Bos taurus MYH2 Myosin-2

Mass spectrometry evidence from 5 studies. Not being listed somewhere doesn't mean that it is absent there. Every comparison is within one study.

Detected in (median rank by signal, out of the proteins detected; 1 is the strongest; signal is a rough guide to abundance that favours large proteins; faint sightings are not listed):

• longissimus thoracis muscle | #1 of 600 (1 study)
• skeletal muscle | #4 of 220 (1 study)
• foodcrust | #140 of 230 (1 study)
• Brie cheese (microbial community with Bos taurus) | #890 of 1400 (1 study)
• myoblasts | #2500 of 4800 (1 study)